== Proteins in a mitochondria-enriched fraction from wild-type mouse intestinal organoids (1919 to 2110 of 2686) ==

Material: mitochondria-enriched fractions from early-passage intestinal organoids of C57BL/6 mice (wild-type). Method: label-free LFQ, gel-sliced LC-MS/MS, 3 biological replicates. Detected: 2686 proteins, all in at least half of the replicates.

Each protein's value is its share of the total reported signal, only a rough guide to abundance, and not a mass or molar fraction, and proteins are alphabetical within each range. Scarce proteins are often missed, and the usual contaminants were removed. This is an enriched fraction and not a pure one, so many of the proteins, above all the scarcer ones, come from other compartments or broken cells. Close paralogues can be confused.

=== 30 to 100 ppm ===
- Abcb6 ATP-binding cassette sub-family B member 6 [Q9DC29]	annotated in: cell membrane and mitochondrion
- Abcg5 ATP-binding cassette sub-family G member 5 [Q99PE8]	annotated in: cell membrane and apical cell membrane
- Abhd12 Lysophosphatidylserine lipase ABHD12 [Q99LR1]	annotated in: endoplasmic reticulum and mitochondrion
- Acbd3 Golgi resident protein GCP60 [Q8BMP6]	annotated in: Golgi and mitochondrion
- Acot9/Acot10 Acyl-coenzyme A thioesterase 9, mitochondrial [Q9R0X4]	annotated in: mitochondrion
- Acox3 Peroxisomal acyl-coenzyme A oxidase 3 [Q9EPL9]	annotated in: peroxisome
- Ankhd1 Ankyrin repeat and KH domain-containing 1 [E9Q1M6]
- Ankrd28 Serine/threonine-protein phosphatase 6 regulatory ankyrin repeat subunit A [Q505D1]	annotated in: nucleus and nucleoplasm
- Arhgap17 Rho GTPase-activating protein 17 [Q3UIA2]	annotated in: membrane and cytoplasm
- Blvrb Flavin reductase (NADPH) [Q923D2]	annotated in: cytoplasm
- Carm1 Histone-arginine methyltransferase CARM1 [Q9WVG6]	annotated in: nucleus and cytoplasm
- Cdc5l Cell division cycle 5-like protein [Q6A068]	annotated in: nucleus and cytoplasm
- Chchd2 Coiled-coil-helix-coiled-coil-helix domain-containing protein 2 [Q9D1L0]	annotated in: nucleus and mitochondrion
- Cib1 Calcium and integrin-binding protein 1 [Q9Z0F4]	annotated in: membrane and cell membrane
- Cops8 COP9 signalosome complex subunit 8 [Q8VBV7]	annotated in: cytoplasm and nucleus
- Ddhd2 Triacylglycerol hydrolase DDHD2 [Q80Y98]	annotated in: cytoplasm and cytosol
- Ddx39a ATP-dependent RNA helicase DDX39A [Q8VDW0]	annotated in: nucleus and cytoplasm
- Deptor DEP domain-containing mTOR-interacting protein [Q570Y9]	annotated in: lysosome
- Dkc1 H/ACA ribonucleoprotein complex subunit DKC1 [Q9ESX5]	annotated in: nucleus and nucleolus
- Dnajb12 DnaJ homolog subfamily B member 12 [Q9QYI4]	annotated in: endoplasmic reticulum and nucleus
- Dqx1 ATP-dependent RNA helicase homolog DQX1 [Q924H9]	annotated in: nucleus
- Echdc2 Enoyl-CoA hydratase domain-containing protein 2, mitochondrial [Q3TLP5]	annotated in: mitochondrion
- Eif1/Eif1b Eukaryotic translation initiation factor 1 [P48024]	annotated in: cytoplasm
- Eif2b1 Translation initiation factor eIF2B subunit alpha [Q99LC8]	annotated in: cytoplasm and cytosol
- Eif2b4 Translation initiation factor eIF2B subunit delta [Q61749]	annotated in: cytoplasm and cytosol
- Eps15l1 Epidermal growth factor receptor substrate 15-like 1 [Q60902]	annotated in: cell membrane and nucleus
- Erbb3 Receptor tyrosine-protein kinase erbB-3 [Q61526]	annotated in: membrane
- Exoc1 Exocyst complex component 1 [Q8R3S6]	annotated in: midbody and midbody ring
- Galnt3 Polypeptide N-acetylgalactosaminyltransferase 3 [P70419]	annotated in: Golgi
- Galnt6 Polypeptide N-acetylgalactosaminyltransferase 6 [Q8C7U7]	annotated in: Golgi
- Gnaq Guanine nucleotide-binding protein G(q) subunit alpha [P21279]	annotated in: cell membrane and Golgi
- Hmgcr 3-hydroxy-3-methylglutaryl-coenzyme A reductase [Q01237]	annotated in: endoplasmic reticulum and peroxisome
- Lrrc1 Leucine-rich repeat-containing protein 1 [Q80VQ1]	annotated in: cytoplasm and membrane
- Lta4h Leukotriene A-4 hydrolase [P24527]	annotated in: cytoplasm
- Magoh/Magohb Protein mago nashi homolog [P61327]	annotated in: nucleus and cytoplasm
- Maip1 m-AAA protease-interacting protein 1, mitochondrial [Q8BHE8]	annotated in: mitochondrion
- Mipep Mitochondrial intermediate peptidase [A6H611]	annotated in: mitochondrion
- Mmgt1 ER membrane protein complex subunit 5 [Q8K273]	annotated in: endoplasmic reticulum and Golgi
- Mob1a MOB kinase activator 1A [Q921Y0]
- Mri1 Methylthioribose-1-phosphate isomerase [Q9CQT1]	annotated in: cytoplasm and nucleus
- Mrpl19 Large ribosomal subunit protein bL19m [Q9D338]	annotated in: mitochondrion
- Mrpl3 Large ribosomal subunit protein uL3m [Q99N95]	annotated in: mitochondrion
- Mrpl50 Large ribosomal subunit protein mL50 [Q8VDT9]	annotated in: mitochondrion
- Ndufaf4 NADH dehydrogenase [ubiquinone] 1 alpha subcomplex assembly factor 4 [Q9D1H6]	annotated in: mitochondrion and membrane
- Nedd4l E3 ubiquitin-protein ligase NEDD4-like [Q8CFI0]	annotated in: cytoplasm and Golgi
- Nubp2 Cytosolic Fe-S cluster assembly factor NUBP2 [Q9R061]	annotated in: nucleus and cytoplasm
- Oxa1l Mitochondrial inner membrane protein OXA1L [Q8BGA9]	annotated in: mitochondrion
- Pmvk Phosphomevalonate kinase [Q9D1G2]	annotated in: cytoplasm and cytosol
- Ppfia1 Ppfia1 protein [B2RXW8]
- Rbm3 RNA-binding protein 3 [O89086]	annotated in: nucleus and cytoplasm
- Rcc1 Regulator of chromosome condensation [Q8VE37]	annotated in: nucleus and chromosome
- Sae1 SUMO-activating enzyme subunit 1 [Q9R1T2]	annotated in: nucleus
- Slc25a17 Peroxisomal membrane protein PMP34 [O70579]	annotated in: cytoplasm and peroxisome
- Slc5a4b Solute carrier family 5 member 4B [Q91ZP4]	annotated in: cell membrane
- Slc9a1 Sodium/hydrogen exchanger 1 [Q61165]	annotated in: cell membrane and basolateral cell membrane
- Smc1a Structural maintenance of chromosomes protein 1A [Q9CU62]	annotated in: nucleus and chromosome
- Smpd2 Sphingomyelin phosphodiesterase 2 [O70572]	annotated in: cell membrane
- Spint1 Kunitz-type protease inhibitor 1 [Q9R097]	annotated in: secreted and cytoplasm
- Stx8 Syntaxin-8 [O88983]	annotated in: membrane
- Tbc1d13 TBC1 domain family member 13 [Q8R3D1]	annotated in: membrane and cytoplasm
- Timm10 Mitochondrial import inner membrane translocase subunit Tim10 [P62073]	annotated in: mitochondrion
- Tmem11 Transmembrane protein 11, mitochondrial [Q8BK08]	annotated in: mitochondrion
- Tmem256 Transmembrane protein 256 [Q5F285]	annotated in: membrane
- Trappc8 Trafficking protein particle complex 8 [A0A286YCX6]
- Ube2d3 Ubiquitin-conjugating enzyme E2 D3 [P61079]	annotated in: cell membrane and endosome membrane
- Ubqln1 Ubiquilin-1 [Q8R317]	annotated in: nucleus and cytoplasm
- Uqcc4 Ubiquinol-cytochrome c reductase complex assembly factor 4 [Q6RUT7]	annotated in: mitochondrion
- Vps53 Vacuolar protein sorting-associated protein 53 homolog [Q8CCB4]	annotated in: Golgi and endosome membrane
- Xpot Exportin-T [Q9CRT8]	annotated in: nucleus and cytoplasm
- Zdhhc5 Palmitoyltransferase ZDHHC5 [Q8VDZ4]	annotated in: cell membrane
- Zmpste24 CAAX prenyl protease 1 homolog [Q80W54]	annotated in: endoplasmic reticulum and nucleus

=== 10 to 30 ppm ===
- 2010106E10Rik RIKEN cDNA 2010106E10 gene [Q9D3Q9]
- Aak1 AP2-associated protein kinase 1 [Q3UHJ0]	annotated in: cell membrane and membrane
- Acnat2 Acyl-coenzyme A amino acid N-acyltransferase 2 [Q8BGG9]	annotated in: peroxisome
- Acp5 Tartrate-resistant acid phosphatase type 5 [Q05117]	annotated in: lysosome
- Akr1e2 1,5-anhydro-D-fructose reductase [Q9DCT1]	annotated in: cytoplasm
- Anapc1 Anaphase-promoting complex subunit 1 [P53995]
- Ap3s1 AP-3 complex subunit sigma-1 [Q9DCR2]	annotated in: Golgi and cytoplasmic vesicle membrane
- Appl1 DCC-interacting protein 13-alpha [Q8K3H0]	annotated in: early endosome membrane and nucleus
- Arhgap5 Rho GTPase-activating protein 5 [P97393]	annotated in: cytoplasm and cell membrane
- Arhgef1 Rho guanine nucleotide exchange factor 1 [Q61210]	annotated in: cytoplasm and membrane
- Arln Sarcoplasmic/endoplasmic reticulum calcium ATPase regulator ARLN [Q99M08]	annotated in: endoplasmic reticulum
- Ascc3 Activating signal cointegrator 1 complex subunit 3 [E9PZJ8]	annotated in: nucleus and cytoplasm
- Bzw2 eIF5-mimic protein 1 [Q91VK1]	annotated in: cytoplasm
- Casp6 Caspase-6 [O08738]	annotated in: cytoplasm and nucleus
- Casp7 Caspase-7 [P97864]	annotated in: cytoplasm and cytosol
- Cdc42bpg Serine/threonine-protein kinase MRCK gamma [Q80UW5]	annotated in: cytoplasm
- Chmp4b Charged multivesicular body protein 4b [Q9D8B3]	annotated in: cytoplasm and cytosol
- Clptm1l Lipid scramblase CLPTM1L [Q8BXA5]	annotated in: endoplasmic reticulum
- Clybl Citramalyl-CoA lyase, mitochondrial [Q8R4N0]	annotated in: mitochondrion
- Cog2 Conserved oligomeric Golgi complex subunit 2 [Q921L5]	annotated in: Golgi
- Coq5 2-methoxy-6-polyprenyl-1,4-benzoquinol methylase, mitochondrial [Q9CXI0]	annotated in: mitochondrion
- Cox20 Cytochrome c oxidase assembly protein COX20, mitochondrial [Q9D7J4]	annotated in: mitochondrion
- Csnk2b Casein kinase II subunit beta [P67871]	annotated in: nucleus
- Cul3 Cullin-3 [Q9JLV5]	annotated in: nucleus and Golgi
- Ddx17 Probable ATP-dependent RNA helicase DDX17 [Q501J6]	annotated in: nucleus and nucleolus
- Ddx20 Probable ATP-dependent RNA helicase DDX20 [Q9JJY4]	annotated in: cytoplasm and nucleus
- Dhfr Dihydrofolate reductase [P00375]	annotated in: mitochondrion and cytoplasm
- Dlg3 Disks large homolog 3 [P70175]
- Dnajc7 DnaJ homolog subfamily C member 7 [Q9QYI3]	annotated in: cytoplasm and nucleus
- Dnpep Aspartyl aminopeptidase [Q9Z2W0]	annotated in: cytoplasm
- Dynll2 Dynein light chain 2, cytoplasmic [Q9D0M5]	annotated in: cytoplasm and cytoskeleton
- Efr3a Protein EFR3 homolog A [Q8BG67]	annotated in: cell membrane and cytoplasm
- Elp1 Elongator complex protein 1 [Q7TT37]	annotated in: cytoplasm and nucleus
- Emc3 ER membrane protein complex subunit 3 [Q99KI3]	annotated in: endoplasmic reticulum
- Erg28 Ergosterol biosynthetic protein 28 homolog [Q9ERY9]	annotated in: endoplasmic reticulum
- Esd S-formylglutathione hydrolase [Q9R0P3]	annotated in: cytoplasm and cytoplasmic vesicle
- Exoc2 Exocyst complex component 2 [Q9D4H1]	annotated in: midbody and midbody ring
- Fam20b Glycosaminoglycan xylosylkinase [Q8VCS3]	annotated in: Golgi
- Gfer FAD-linked sulfhydryl oxidase ALR [P56213]	annotated in: mitochondrion
- Gltp Glycolipid transfer protein [Q9JL62]	annotated in: cytoplasm
- Gm17087 Predicted gene 17087 [V9GXQ2]
- Gys1 Glycogen [starch] synthase, muscle [Q9Z1E4]
- Hars1 Histidine--tRNA ligase, cytoplasmic [Q61035]	annotated in: cytoplasm
- Hnrnpd Heterogeneous nuclear ribonucleoprotein D0 [Q60668]	annotated in: nucleus and cytoplasm
- Hnrnpll Heterogeneous nuclear ribonucleoprotein L-like [Q921F4]
- Lpgat1 Acyl-CoA:lysophosphatidylglycerol acyltransferase 1 [E9QL80]
- Lpin3 Phosphatidate phosphatase LPIN3 [Q99PI4]	annotated in: nucleus
- Lrrc19 Leucine-rich repeat-containing protein 19 [Q8BZT5]	annotated in: membrane
- Man1b1 Endoplasmic reticulum mannosyl-oligosaccharide 1,2-alpha-mannosidase [A2AJ15]	annotated in: endoplasmic reticulum
- Map2k4 Dual specificity mitogen-activated protein kinase kinase 4 [P47809]	annotated in: cytoplasm and nucleus
- Metap2 Methionine aminopeptidase 2 [O08663]	annotated in: cytoplasm
- Mms19 MMS19 nucleotide excision repair protein homolog [Q9D071]	annotated in: nucleus and cytoplasm
- Mpdu1 Mannose-P-dolichol utilization defect 1 protein [Q9R0Q9]	annotated in: membrane
- Mpp7 MAGUK p55 subfamily member 7 [Q8BVD5]	annotated in: membrane and lateral cell membrane
- Mrpl14 Large ribosomal subunit protein uL14m [Q9D1I6]	annotated in: mitochondrion
- Mrpl2 Large ribosomal subunit protein uL2m [Q9D773]	annotated in: mitochondrion
- Mrpl21 Large ribosomal subunit protein bL21m [Q9D1N9]	annotated in: mitochondrion
- Mrpl22 Large ribosomal subunit protein uL22m [Q8BU88]	annotated in: mitochondrion
- Mrpl28 Large ribosomal subunit protein bL28m [Q9D1B9]	annotated in: mitochondrion
- Mrps15 Small ribosomal subunit protein uS15m [Q9DC71]	annotated in: mitochondrion
- Mrps7 Small ribosomal subunit protein uS7m [Q80X85]	annotated in: mitochondrion
- Msmo1 Methylsterol monooxygenase 1 [Q9CRA4]	annotated in: endoplasmic reticulum
- Mvk Mevalonate kinase [Q9R008]	annotated in: cytoplasm and peroxisome
- Nap1l1 Nucleosome assembly protein 1-like 1 [P28656]	annotated in: nucleus and cytoplasm
- Nemf Ribosome quality control complex subunit NEMF [Q8CCP0]	annotated in: cytoplasm and cytosol
- Neu3 Sialidase-3 [Q9JMH7]	annotated in: cell membrane and membrane
- Nploc4 Nuclear protein localization protein 4 homolog [P60670]	annotated in: cytoplasm and cytosol
- Nqo1 NAD(P)H dehydrogenase [quinone] 1 [Q64669]	annotated in: cytoplasm and cytosol
- Nt5c 5'(3')-deoxyribonucleotidase, cytosolic type [Q9JM14]	annotated in: cytoplasm
- Nup214 Nuclear pore complex protein Nup214 [Q80U93]	annotated in: nucleus and nuclear pore complex
- Pafah1b2 Platelet-activating factor acetylhydrolase IB subunit alpha2 [Q61206]	annotated in: cytoplasm
- Paics Bifunctional phosphoribosylaminoimidazole carboxylase/phosphoribosylaminoimidazole succinocarboxamide synthetase [Q9DCL9]
- Pcyox1l Prenylcysteine oxidase 1-like [Q8C7K6]	annotated in: secreted
- Pgs1 CDP-diacylglycerol--glycerol-3-phosphate 3-phosphatidyltransferase, mitochondrial [Q8BHF7]	annotated in: mitochondrion
- Pigt GPI-anchor transamidase component PIGT [Q8BXQ2]	annotated in: endoplasmic reticulum
- Pmm2 Phosphomannomutase 2 [Q9Z2M7]	annotated in: cytoplasm
- Ppcs Phosphopantothenate--cysteine ligase [Q8VDG5]
- Ppfibp2 Liprin-beta-2 [O35711]
- Prrc1 Protein PRRC1 [Q3UPH1]	annotated in: Golgi and cytoplasm
- Prrc2a Protein PRRC2A [Q7TSC1]	annotated in: cytoplasm and nucleus
- Ptk2b Protein-tyrosine kinase 2-beta [Q9QVP9]	annotated in: cytoplasm and perinuclear region
- Pum1 Pumilio homolog 1 [Q80U78]	annotated in: cytoplasm and p-body
- Pycr2 Pyrroline-5-carboxylate reductase 2 [Q922Q4]	annotated in: cytoplasm and mitochondrion
- Rab3d Ras-related protein Rab-3D [P35276]	annotated in: cell membrane
- Ranbp1 Ran-specific GTPase-activating protein [P34022]
- Ranbp3 Ran-binding protein 3 [Q9CT10]	annotated in: cytoplasm and nucleus
- Rbm25 RNA-binding protein 25 [B2RY56]	annotated in: nucleus and cytoplasm
- Relch RAB11-binding protein RELCH [G3X9J4]
- Rock1 Rho-associated protein kinase 1 [P70335]	annotated in: cytoplasm and cytoskeleton
- Rtn4ip1 NAD(P)H oxidoreductase RTN4IP1, mitochondrial [Q924D0]	annotated in: mitochondrion
- Sart3 Spliceosome associated factor 3, U4/U6 recycling protein [Q9JLI8]	annotated in: nucleus and nucleoplasm
- Sdcbp2 Syntenin-2 [Q99JZ0]	annotated in: cytoplasm and nucleus
- Slc37a4 Solute carrier family 37 (Glucose-6-phosphate transporter), member 4 [Q9D1F9]
- Slc44a4 Choline transporter-like protein 4 [Q91VA1]	annotated in: membrane and apical cell membrane
- Snrpn/Snrpb Small nuclear ribonucleoprotein-associated protein N [P63163]	annotated in: nucleus
- Spag9 C-Jun-amino-terminal kinase-interacting protein 4 [Q58A65]	annotated in: cytoplasm and perinuclear region
- Src Proto-oncogene tyrosine-protein kinase Src [P05480]	annotated in: cell membrane and mitochondrion
- Srpk1 SRSF protein kinase 1 [O70551]	annotated in: cytoplasm and nucleus
- Strap Serine-threonine kinase receptor-associated protein [Q9Z1Z2]	annotated in: cytoplasm and nucleus
- Svil Supervillin [Q8K4L3]	annotated in: cell membrane and cytoplasm
- Thrap3 Thyroid hormone receptor-associated protein 3 [Q569Z6]	annotated in: nucleus and nucleoplasm
- Timm17a Mitochondrial import inner membrane translocase subunit Tim17-A [Q9Z0V8]	annotated in: mitochondrion
- Timm22 Mitochondrial import inner membrane translocase subunit Tim22 [Q9CQ85]	annotated in: mitochondrion
- Timm29 Mitochondrial import inner membrane translocase subunit Tim29 [Q8BGX2]	annotated in: mitochondrion
- Tmem126a Transmembrane protein 126A [Q9D8Y1]	annotated in: mitochondrion
- Tmx2 Thioredoxin-related transmembrane protein 2 [Q9D710]	annotated in: endoplasmic reticulum and mitochondrion
- Tpp1 Tripeptidyl-peptidase 1 [O89023]	annotated in: lysosome and melanosome
- Tpr Nucleoprotein TPR [F6ZDS4]	annotated in: nucleus and nuclear pore complex
- Tradd Tumor necrosis factor receptor type 1-associated DEATH domain protein [Q3U0V2]	annotated in: nucleus and cytoplasm
- Trim2 Tripartite motif-containing protein 2 [Q9ESN6]	annotated in: cytoplasm
- Trim31 E3 ubiquitin-protein ligase TRIM31 [Q8R0K2]	annotated in: cytoplasm and mitochondrion
- Tsn Translin [Q62348]	annotated in: cytoplasm and nucleus
- Uaca Uveal autoantigen with coiled-coil domains and ankyrin repeats [Q8CGB3]	annotated in: nucleus and cytoplasm
- Ube2i SUMO-conjugating enzyme UBC9 [P63280]	annotated in: nucleus and cytoplasm
- Ube2m NEDD8-conjugating enzyme Ubc12 [P61082]
- Ube3c Ubiquitin-protein ligase E3C [Q80U95]
- Vamp8 Vesicle-associated membrane protein 8 [O70404]	annotated in: lysosome and late endosome membrane
- Vps26a Vacuolar protein sorting-associated protein 26A [P40336]	annotated in: cytoplasm and endosome membrane
- Vps29 Vacuolar protein sorting-associated protein 29 [Q9QZ88]	annotated in: cytoplasm and membrane
- Wasl Actin nucleation-promoting factor WASL [Q91YD9]	annotated in: cytoplasm and cytoskeleton
- Xrcc5 X-ray repair cross-complementing protein 5 [P27641]	annotated in: nucleus and nucleolus